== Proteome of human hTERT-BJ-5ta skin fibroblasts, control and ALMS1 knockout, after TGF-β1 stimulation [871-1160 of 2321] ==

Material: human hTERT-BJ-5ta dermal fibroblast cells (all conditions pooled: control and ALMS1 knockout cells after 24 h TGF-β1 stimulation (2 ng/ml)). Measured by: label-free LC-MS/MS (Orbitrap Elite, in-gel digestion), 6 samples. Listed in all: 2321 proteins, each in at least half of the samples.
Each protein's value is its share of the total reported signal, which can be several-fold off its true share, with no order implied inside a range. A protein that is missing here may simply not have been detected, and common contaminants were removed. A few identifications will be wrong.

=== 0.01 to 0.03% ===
gene or accession,accession,name
A0A1W2PNV4,A0A1W2PNV4,Actin-related protein 2/3 complex subunit 1A
A8K2X4,A8K2X4,"cDNA FLJ75401, highly similar to Homo sapiens endoglin (Osler-Rendu-Weber syndrome 1), mRNA"
A8K4K9,A8K4K9,ER membrane protein complex subunit 2
A8K4W5,A8K4W5,"cDNA FLJ76813, highly similar to Homo sapiens acetyl-Coenzyme A acetyltransferase 2 (acetoacetyl Coenzyme A thiolase), mRNA"
A8K509,A8K509,"cDNA FLJ75931, highly similar to Homo sapiens Yip1 interacting factor homolog A (S. cerevisiae) (YIF1A), mRNA"
A8K566,A8K566,"cDNA FLJ78246, highly similar to Homo sapiens splicing factor 3a, subunit 3, 60kDa (SF3A3), mRNA"
A8K588,A8K588,"cDNA FLJ76823, highly similar to Homo sapiens splicing factor, arginine/serine-rich 6 (SFRS6), mRNA"
A8K6A7,A8K6A7,Alpha-mannosidase
A8K7E0,A8K7E0,Biglycan
A8K9A4,A8K9A4,"cDNA FLJ75154, highly similar to Homo sapiens heterogeneous nuclear ribonucleoprotein C (C1/C2), mRNA"
A8KAH7,A8KAH7,"cDNA FLJ75444, highly similar to Homo sapiens protein kinase, cAMP-dependent, regulatory, type II, alpha (PRKAR2A), mRNA"
ABCF1,Q8NE71,ATP-binding cassette sub-family F member 1
ACBD3,A0A024R3P9,"Acyl-Coenzyme A binding domain containing 3, isoform CRA_a"
ACTL6A,O96019,Actin-like protein 6A
ACTR1B,P42025,Beta-centractin
AGA,P20933,N(4)-(beta-N-acetylglucosaminyl)-L-asparaginase
AGK,Q53H12,"Acylglycerol kinase, mitochondrial"
AKR1C1,Q04828,Aldo-keto reductase family 1 member C1
ALDH1B1,P30837,"Aldehyde dehydrogenase X, mitochondrial"
ANO6,Q4KMQ2,Anoctamin-6
ANP32E,Q9BTT0,Acidic leucine-rich nuclear phosphoprotein 32 family member E
ANXA4,P09525,Annexin A4
AP3B1,A0A0S2Z5J4,Adaptor-related protein complex 3 beta 1 subunit isoform 1
ARFGAP1,Q8N6T3,ADP-ribosylation factor GTPase-activating protein 1
ARL1,P40616,ADP-ribosylation factor-like protein 1
ASAH1,D3DSQ1,"N-acylsphingosine amidohydrolase (Acid ceramidase) 1, isoform CRA_c"
ATP5MG,O75964,"ATP synthase F(0) complex subunit g, mitochondrial"
ATP6,A0A023I7N7,ATP synthase subunit a
ATXN2L,Q8WWM7,Ataxin-2-like protein
B2R5I8,B2R5I8,"cDNA, FLJ92490, highly similar to Homo sapiens RAB32, member RAS oncogene family (RAB32), mRNA"
B2R6N0,B2R6N0,"cDNA, FLJ93029, highly similar to Homo sapiens COP9 constitutive photomorphogenic homolog subunit 2 (Arabidopsis) (COPS2), mRNA"
B2R6S2,B2R6S2,"cDNA, FLJ93084, highly similar to Homo sapiens mannose-6-phosphate receptor (cation dependent) (M6PR), mRNA"
B2R761,B2R761,"cDNA, FLJ93299, highly similar to Homo sapiens sterol carrier protein 2 (SCP2), mRNA"
B2RA03,B2RA03,"cDNA, FLJ94640, highly similar to Homo sapiens keratin 18 (KRT18), mRNA"
B2RAW0,B2RAW0,"cDNA, FLJ95154, highly similar to Homo sapiens disabled homolog 2, mitogen-responsive phosphoprotein (Drosophila) (DAB2), mRNA"
B2RB23,B2RB23,"cDNA, FLJ95265, highly similar to Homo sapiens acetyl-Coenzyme A acyltransferase 2 (mitochondrial 3-oxoacyl-Coenzyme A thiolase) (ACAA2), nuclear gene encoding mitochondrial protein, mRNA"
B3KM36,B3KM36,"cDNA FLJ10153 fis, clone HEMBA1003417, highly similar to BAG family molecular chaperone regulator 2"
B3KM47,B3KM47,"cDNA FLJ10273 fis, clone HEMBB1001137, highly similar to SEC23-interacting protein"
B3KMC9,B3KMC9,5'-3' exoribonuclease
B3KTJ9,B3KTJ9,"cDNA FLJ38393 fis, clone FEBRA2007212"
B3KXW5,B3KXW5,AP-1 complex subunit gamma
B4DHQ3,B4DHQ3,Phosphoserine aminotransferase
B4DLJ3,B4DLJ3,"cDNA FLJ51495, highly similar to ADP-ribosylation factor 5"
B4DPD5,B4DPD5,Ubiquitin thioesterase
B4DRM3,B4DRM3,"cDNA FLJ54492, highly similar to Eukaryotic translation initiation factor 4B"
B4DS79,B4DS79,"cDNA FLJ56828, highly similar to Adapter-relatedprotein complex 1 beta-1 subunit"
B4E2S3,B4E2S3,cDNA FLJ56561
BCCIP,Q9P287,BRCA2 and CDKN1A-interacting protein
BPGM,P07738,Bisphosphoglycerate mutase
BZW1,Q7L1Q6,eIF5-mimic protein 2
C14orf166,Q549M8,"RNA transcription, translation and transport factor protein"
CAP2,P40123,Adenylyl cyclase-associated protein 2
CARS1,P49589,"Cysteine--tRNA ligase, cytoplasmic"
CAST,A0A024RAN2,"Calpastatin, isoform CRA_a"
CD47,Q08722,Leukocyte surface antigen CD47
CDK5RAP3,Q96JB5,CDK5 regulatory subunit-associated protein 3
CFL2,Q549N0,"Cofilin 2 (Muscle), isoform CRA_a"
CHCHD3,C9JRZ6,MICOS complex subunit
CISD2,Q8N5K1,CDGSH iron-sulfur domain-containing protein 2
CLINT1,Q14677,Clathrin interactor 1
CLPTM1,O96005,Putative lipid scramblase CLPTM1
CMPK1,P30085,UMP-CMP kinase
CNDP2,Q96KP4,Cytosolic non-specific dipeptidase
COL4A1,P02462,Collagen alpha-1(IV) chain
COL5A2,P05997,Collagen alpha-2(V) chain
COPA,P53621,Coatomer subunit alpha
COPB2,P35606,Coatomer subunit beta'
COPS3,Q9UNS2,COP9 signalosome complex subunit 3
COPS6,Q7L5N1,COP9 signalosome complex subunit 6
COPZ1,F8VVA7,Coatomer subunit zeta-1
CPNE1,B0QZ18,Copine-1
CPNE3,A0A024R994,"Copine III, isoform CRA_a"
CPOX,P36551,"Oxygen-dependent coproporphyrinogen-III oxidase, mitochondrial"
CPSF7,Q8N684,Cleavage and polyadenylation specificity factor subunit 7
CRABP2,P29373,Cellular retinoic acid-binding protein 2
CRYZ,Q08257,Quinone oxidoreductase
CSDE1,O75534,Cold shock domain-containing protein E1
CSPG4,Q6UVK1,Chondroitin sulfate proteoglycan 4
CTBP1,Q13363,C-terminal-binding protein 1
CTBP2,P56545,C-terminal-binding protein 2
CUTA,O60888,Protein CutA
CYRIB,Q9NUQ9,CYFIP-related Rac1 interactor B
CZIB,Q9NWV4,CXXC motif containing zinc binding protein
DAG1,A0A024R2W4,"Dystroglycan 1 (Dystrophin-associated glycoprotein 1), isoform CRA_a"
DBNL,Q9UJU6,Drebrin-like protein
DCTN2,Q13561,Dynactin subunit 2
DDB1,Q16531,DNA damage-binding protein 1
DDRGK1,Q96HY6,DDRGK domain-containing protein 1
DKFZp667H197,Q69YJ7,RNA-binding protein 12
DLAT,A0A024R3D8,Acetyltransferase component of pyruvate dehydrogenase complex
DNAJC8,O75937,DnaJ homolog subfamily C member 8
DNM2,P50570,Dynamin-2
DSP,P15924,Desmoplakin
E7EVH7,E7EVH7,Kinesin light chain
ECE1,P42892,Endothelin-converting enzyme 1
ECH1,Q13011,"Delta(3,5)-Delta(2,4)-dienoyl-CoA isomerase, mitochondrial"
EIF3K,Q9UBQ5,Eukaryotic translation initiation factor 3 subunit K
EIF4A2,Q14240,Eukaryotic initiation factor 4A-II
EIF5,A0A024R6Q1,"Eukaryotic translation initiation factor 5, isoform CRA_b"
EMP3,P54852,Epithelial membrane protein 3
ENAH,Q8N8S7,Protein enabled homolog
ERLIN1,O75477,Erlin-1
F8W031,F8W031,DUF3456 domain-containing protein
FAM98B,Q52LJ0,Protein FAM98B
FARSB,Q9NSD9,Phenylalanine--tRNA ligase beta subunit
FBLIM1,Q8WUP2,Filamin-binding LIM protein 1
FERMT2,Q96AC1,Fermitin family homolog 2
FHL2,A0A0A0MSG2,Four and a half LIM domains protein 2
FTL,P02792,Ferritin light chain
GET3,O43681,ATPase GET3
GLO1,Q04760,Lactoylglutathione lyase
GLRX3,O76003,Glutaredoxin-3
GNAI3,P08754,Guanine nucleotide-binding protein G(i) subunit alpha-3
GNG12,Q9UBI6,Guanine nucleotide-binding protein G(I)/G(S)/G(O) subunit gamma-12
GOLGA2,Q08379,Golgin subfamily A member 2
GORASP2,Q9H8Y8,Golgi reassembly-stacking protein 2
GOT1,P17174,"Aspartate aminotransferase, cytoplasmic"
GPS1,Q13098,COP9 signalosome complex subunit 1
GRHPR,Q9UBQ7,Glyoxylate reductase/hydroxypyruvate reductase
HAT1,O14929,Histone acetyltransferase type B catalytic subunit
hCG_2001986,A0A024R5X2,"HCG2001986, isoform CRA_a"
HDAC2,Q92769,Histone deacetylase 2
HEL-215,Q6PUJ7,Epididymis luminal protein 215
HEL-S-112,V9HW92,Epididymis secretory protein Li 112
HEL-S-273,V9HW25,Epididymis secretory protein Li 273
HEL-S-303,V9HW44,Epididymis secretory protein Li 303
HEL-S-64p,V9HWJ1,Glutathione synthetase
HERC4,Q5GLZ8,Probable E3 ubiquitin-protein ligase HERC4
HGS,O14964,Hepatocyte growth factor-regulated tyrosine kinase substrate
HIBADH,A0A024RA75,3-hydroxyisobutyrate dehydrogenase
HLA-C,P10321,"HLA class I histocompatibility antigen, C alpha chain"
HMGB2,P26583,High mobility group protein B2
HMOX2,A0A087WT44,Heme oxygenase 2
HNRNPA3,P51991,Heterogeneous nuclear ribonucleoprotein A3
HNRNPUL2,Q1KMD3,Heterogeneous nuclear ribonucleoprotein U-like protein 2
HPRT1,A0A140VJL3,Hypoxanthine phosphoribosyltransferase
HSPA2,P54652,Heat shock-related 70 kDa protein 2
IARS2,Q9NSE4,"Isoleucine--tRNA ligase, mitochondrial"
IDH3B,A0A087WZN1,Isocitrate dehydrogenase
IFI16,D3DUZ3,"Interferon, gamma-inducible protein 16, isoform CRA_a"
IFITM1,A0A024R210,"Interferon induced transmembrane protein 1 (9-27), isoform CRA_a"
IFITM3,Q01628,Interferon-induced transmembrane protein 3
ILVBL,A1L0T0,2-hydroxyacyl-CoA lyase 2
ITGA1,P56199,Integrin alpha-1
JTV1,A0A024QZY1,"JTV1 gene, isoform CRA_a"
LDLR,J3KMZ9,Low-density lipoprotein receptor
LMO7,Q8WWI1,LIM domain only protein 7
LPP,Q93052,Lipoma-preferred partner
LPXN,O60711,Leupaxin
LRRFIP1,Q32MZ4,Leucine-rich repeat flightless-interacting protein 1
LSS,P48449,Lanosterol synthase
LXN,Q9BS40,Latexin
MAGED2,Q9UNF1,Melanoma-associated antigen D2
MAN2A1,Q16706,Alpha-mannosidase 2
MAPK1,Q1HBJ4,Mitogen-activated protein kinase
MAPK3,P27361,Mitogen-activated protein kinase 3
MATR3,A8MXP9,Matrin-3
MCM5,B1AHB0,DNA helicase
ME2,P23368,"NAD-dependent malic enzyme, mitochondrial"
MGLL,A0A0C4DFN3,Monoglyceride lipase
MSMO1,Q15800,Methylsterol monooxygenase 1
MTA2,A0A024R534,"Metastasis associated 1 family, member 2, isoform CRA_a"
MX1,P20591,Interferon-induced GTP-binding protein Mx1
MXRA8,A0A024R0A0,"Matrix-remodelling associated 8, isoform CRA_a"
MYH10,P35580,Myosin-10
MYO1C,O00159,Unconventional myosin-Ic
NAA15,Q9BXJ9,"N-alpha-acetyltransferase 15, NatA auxiliary subunit"
NAGK,Q9UJ70,N-acetyl-D-glucosamine kinase
NAMPT,P43490,Nicotinamide phosphoribosyltransferase
NASP,P49321,Nuclear autoantigenic sperm protein
NCSTN,Q92542,Nicastrin
NDUFA10,E7ESZ7,"NADH dehydrogenase [ubiquinone] 1 alpha subcomplex subunit 10, mitochondrial"
NDUFA9,Q16795,"NADH dehydrogenase [ubiquinone] 1 alpha subcomplex subunit 9, mitochondrial"
NDUFB10,A8K761,"NADH dehydrogenase (Ubiquinone) 1 beta subcomplex, 10, 22kDa, isoform CRA_b"
NDUFB11,Q9NX14,"NADH dehydrogenase [ubiquinone] 1 beta subcomplex subunit 11, mitochondrial"
NEK7,A0A024R964,"NIMA (Never in mitosis gene a)-related kinase 7, isoform CRA_a"
NNMT,Q6FH49,NNMT protein
NPLOC4,Q8TAT6,Nuclear protein localization protein 4 homolog
NUDT5,A6NFX8,ADP-sugar pyrophosphatase
NUP155,A0A024R071,"Nucleoporin 155kDa, isoform CRA_a"
NUP62,P37198,Nuclear pore glycoprotein p62
OCIAD1,Q9NX40,OCIA domain-containing protein 1
OXSR1,O95747,Serine/threonine-protein kinase OSR1
P3H4,Q92791,Endoplasmic reticulum protein SC65
PABPC4,Q13310,Polyadenylate-binding protein 4
PALLD,Q8WX93,Palladin
PAPSS1,O43252,Bifunctional 3'-phosphoadenosine 5'-phosphosulfate synthase 1
PAWR,Q96IZ0,PRKC apoptosis WT1 regulator protein
PCMT1,H7BY58,Protein-L-isoaspartate O-methyltransferase
PDIA5,Q14554,Protein disulfide-isomerase A5
PDXDC1,H3BND4,Pyridoxal-dependent decarboxylase domain-containing protein 1
PEPD,J3K000,PEPD protein
PITPNB,P48739,Phosphatidylinositol transfer protein beta isoform
PLAUR,Q03405,Urokinase plasminogen activator surface receptor
PLBD2,Q8NHP8,Putative phospholipase B-like 2
PMPCA,Q10713,Mitochondrial-processing peptidase subunit alpha
PON2,A0A0J9YXF2,"Paraoxonase 2, isoform CRA_a"
PPA2,Q9H2U2,"Inorganic pyrophosphatase 2, mitochondrial"
PPFIBP1,Q86W92,Liprin-beta-1
PPME1,Q9Y570,Protein phosphatase methylesterase 1
PPP1CC,P36873,Serine/threonine-protein phosphatase PP1-gamma catalytic subunit
PPP2R2A,P63151,Serine/threonine-protein phosphatase 2A 55 kDa regulatory subunit B alpha isoform
PPT1,A0A286YFF7,Palmitoyl-protein thioesterase 1
PRIC295,E1NZA1,Peroxisome proliferator activated receptor interacting complex protein
PRKACA,A0A024R7J0,"Protein kinase, cAMP-dependent, catalytic, alpha, isoform CRA_c"
PRMT1,Q99873,Protein arginine N-methyltransferase 1
PSMD6,Q15008,26S proteasome non-ATPase regulatory subunit 6
PSPC1,Q8WXF1,Paraspeckle component 1
PTGS2,P35354,Prostaglandin G/H synthase 2
PTPA,Q15257,Serine/threonine-protein phosphatase 2A activator
PTPN1,A8K3M3,Tyrosine-protein phosphatase non-receptor type
PTRH2,J3KQ48,"Peptidyl-tRNA hydrolase 2, mitochondrial"
Q59HH3,Q59HH3,Trifunctional purine biosynthetic protein adenosine-3
Q5D1D5,Q5D1D5,Guanylate binding protein 1
Q71UA4,Q71UA4,Adenylosuccinate lyase
Q86U75,Q86U75,Dihydropyrimidinase-like 2
Q9UE89,Q9UE89,Beta-actin
RAB23,A0A024RD41,"RAB23, member RAS oncogene family, isoform CRA_a"
RABAC1,Q9UI14,Prenylated Rab acceptor protein 1
RANBP6,O60518,Ran-binding protein 6
RAP1GDS1,P52306,Rap1 GTPase-GDP dissociation stimulator 1
RAVER1,E9PAU2,Ribonucleoprotein PTB-binding 1
RBM39,Q14498,RNA-binding protein 39
RNPEP,Q9H4A4,Aminopeptidase B
RO60,P10155,RNA-binding protein RO60
RPA1,P27694,Replication protein A 70 kDa DNA-binding subunit
RPL35A,P18077,Large ribosomal subunit protein eL33
RPLP2,P05387,Large ribosomal subunit protein P2
RPS15,K7ELC2,40S ribosomal protein S15
RRM1,P23921,Ribonucleoside-diphosphate reductase large subunit
SCAMP1,O15126,Secretory carrier-associated membrane protein 1
SCCPDH,Q8NBX0,Saccharopine dehydrogenase-like oxidoreductase
SCRN1,Q12765,Secernin-1
SDF4,A0A024R084,"Stromal cell derived factor 4, isoform CRA_c"
SDHB,P21912,"Succinate dehydrogenase [ubiquinone] iron-sulfur subunit, mitochondrial"
SEC62,Q99442,Translocation protein SEC62
SEL1L,Q9UBV2,Protein sel-1 homolog 1
SF3B4,Q15427,Splicing factor 3B subunit 4
SIGMAR1,Q99720,Sigma non-opioid intracellular receptor 1
SLC7A5,Q01650,Large neutral amino acids transporter small subunit 1
SNX1,Q13596,Sorting nexin-1
SOD2,P04179,"Superoxide dismutase [Mn], mitochondrial"
SPTAN1,A0A024R889,"Spectrin, alpha, non-erythrocytic 1 (Alpha-fodrin), isoform CRA_g"
SPTBN1,B2ZZ89,Spectrin beta chain
SPTLC1,A0A024R277,"Serine palmitoyltransferase, long chain base subunit 1, isoform CRA_a"
SPTLC2,A0A024R6H1,"Serine palmitoyltransferase, long chain base subunit 2, isoform CRA_a"
SQSTM1,Q13501,Sequestosome-1
SRP14,P37108,Signal recognition particle 14 kDa protein
SRRT,Q9BXP5,Serrate RNA effector molecule homolog
SRSF2,Q01130,Serine/arginine-rich splicing factor 2
SSBP1,A4D1U3,"Single-stranded DNA binding protein 1, isoform CRA_a"
ST13,P50502,Hsc70-interacting protein
STMN1,B5BU83,Stathmin
STX4,Q12846,Syntaxin-4
STX5,Q13190,Syntaxin-5
SUMF2,J3KQJ1,Inactive C-alpha-formylglycine-generating enzyme 2
SUMO2,P61956,Small ubiquitin-related modifier 2
SUPT16H,Q9Y5B9,FACT complex subunit SPT16
SURF4,O15260,Surfeit locus protein 4
SYPL2,Q5VXT5,Synaptophysin-like protein 2
TACO1,Q9BSH4,Translational activator of cytochrome c oxidase 1
TAPBP,A0A0A0MSV9,Tapasin
TGOLN2,O43493,Trans-Golgi network integral membrane protein 2
TIMM44,O43615,Mitochondrial import inner membrane translocase subunit TIM44
TIMM50,Q0VAB1,Translocase of inner mitochondrial membrane 50 homolog (S. cerevisiae)
TMCO1,Q9UM00,Calcium load-activated calcium channel
TMED1,Q13445,Transmembrane emp24 domain-containing protein 1
TMEM33,A0A024R9W7,"Transmembrane protein 33, isoform CRA_a"
TMPO,P42166,"Lamina-associated polypeptide 2, isoform alpha"
TMX2,Q9Y320,Thioredoxin-related transmembrane protein 2
TNC,P24821,Tenascin
TNKS1BP1,Q9C0C2,182 kDa tankyrase-1-binding protein
TOMM22,Q9NS69,Mitochondrial import receptor subunit TOM22 homolog
TOP1,B9EG90,Topoisomerase (DNA) I
TOR1AIP2,Q8NFQ8,Torsin-1A-interacting protein 2
TXNDC12,O95881,Thioredoxin domain-containing protein 12
UACA,B7ZKM6,Uveal autoantigen with coiled-coil domains and ankyrin repeats
UAP1,Q16222,UDP-N-acetylhexosamine pyrophosphorylase
UBE1L2,A0A024RDB0,"Ubiquitin-activating enzyme E1-like 2, isoform CRA_a"
UBE2K,P61086,Ubiquitin-conjugating enzyme E2 K
UBXN4,Q92575,UBX domain-containing protein 4
UCK2,Q9BZX2,Uridine-cytidine kinase 2
UFD1,Q92890,Ubiquitin recognition factor in ER-associated degradation protein 1
VPS26A,O75436,Vacuolar protein sorting-associated protein 26A
VPS29,F8VXU5,Vacuolar protein sorting-associated protein 29
VTA1,Q9NP79,Vacuolar protein sorting-associated protein VTA1 homolog
WARS,A0A024R6K8,"Tryptophanyl-tRNA synthetase, isoform CRA_a"
YBX3,P16989,Y-box-binding protein 3
YTHDF3,A0A087WY31,YTH domain-containing family protein 3
ZFPL1,A0A024R576,"Zinc finger protein-like 1, isoform CRA_a"